OPG057 (Envelope phospholipase OPG057), Vaccinia virus

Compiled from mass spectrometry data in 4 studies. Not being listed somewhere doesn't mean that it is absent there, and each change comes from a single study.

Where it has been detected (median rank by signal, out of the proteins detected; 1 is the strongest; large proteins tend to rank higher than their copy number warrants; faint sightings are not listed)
• HFFF-TERT fibroblasts (Homo sapiens with Vaccinia virus) | rank 170 of 7200 (1 study)
• THP-1 macrophages (Homo sapiens with Vaccinia virus) | rank 2100 of 7200 (1 study)

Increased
• human HFFF-TERT fibroblasts | vaccinia virus 6 h vs 18 h mock | 2.3-fold (n=3)
• human HFFF-TERT fibroblasts | vaccinia virus 8 h vs 18 h mock | 8.4-fold (n=3)
• human HFFF-TERT fibroblasts | vaccinia virus 12 h vs 18 h mock | 21-fold (n=3)
• human HFFF-TERT fibroblasts | vaccinia virus 18 h vs 18 h mock | 32-fold (n=3)
• human HFFF-TERT fibroblasts | vaccinia virus vs mock, both with AraC for 6 h | 1.4-fold (n=3)
• human HFFF-TERT fibroblasts, cell-surface glycoprotein enrichment | vaccinia virus infection (18 h) vs mock | 16-fold (n=2)
• human HFFF-TERT telomerase-immortalised foreskin fibroblasts | MVA infection (4 h) vs mock-infected | 5-fold (n=2)
• human HFFF-TERT telomerase-immortalised foreskin fibroblasts | MVA infection (8 h) vs mock-infected | 15-fold (n=2)
• human HFFF-TERT telomerase-immortalised foreskin fibroblasts | MVA infection (12 h) vs mock-infected | 22-fold (n=2)
• human HFFF-TERT telomerase-immortalised foreskin fibroblasts | MVA infection (18 h) vs mock-infected | 22-fold (n=2)
• human HFFF-TERT telomerase-immortalised foreskin fibroblasts | MVA infection with cytosine arabinoside (18 h) vs mock-infected | 4.9-fold (n=2)
• human PANC-1 pancreatic carcinoma cells | vvDD-IL15 vaccinia virus infection vs mock | 6.1-fold (n=4)
• human PANC-1 pancreatic carcinoma cells | vvDD-IL2 vaccinia virus infection vs mock | 4.8-fold (n=4)
• PMA-differentiated human THP-1 macrophages | MVA infection (4 h) vs mock-infected (4 h) | 16-fold (n=2)
• PMA-differentiated human THP-1 macrophages | MVA infection (12 h) vs mock-infected (12 h) | 97-fold (n=2)
• PMA-differentiated human THP-1 macrophages | MVA infection with cytosine arabinoside (12 h) vs mock-infected (12 h) | 25-fold (n=2)
• PMA-differentiated human THP-1 macrophages | heat-inactivated MVA (12 h) vs mock-infected (12 h) | 4.8-fold (n=2)

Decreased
• human HFFF-TERT fibroblasts | MG132 (from 2 h after infection) vs no MG132, in vaccinia virus infection at 12 h | 4.7-fold (n=3)

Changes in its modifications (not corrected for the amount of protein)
• S292 phosphorylation (P04021): human PANC-1 pancreatic carcinoma cells | vvDD-IL2 vaccinia virus infection vs mock | 2.3-fold higher (n=4)
• S6 phosphorylation (P04021): human PANC-1 pancreatic carcinoma cells | vvDD-IL2 vaccinia virus infection vs mock | 2.6-fold higher (n=4)